Macaca fascicularis DIAPH1 – Diaphanous related formin 1

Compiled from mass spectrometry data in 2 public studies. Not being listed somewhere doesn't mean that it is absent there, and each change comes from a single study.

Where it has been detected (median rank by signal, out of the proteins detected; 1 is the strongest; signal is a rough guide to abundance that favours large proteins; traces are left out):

liver [#2100 of 4300 (1 study)]
spinal cord [#3000 of 5200 (1 study)]
cerebral cortex [#3500 of 5300 (1 study)]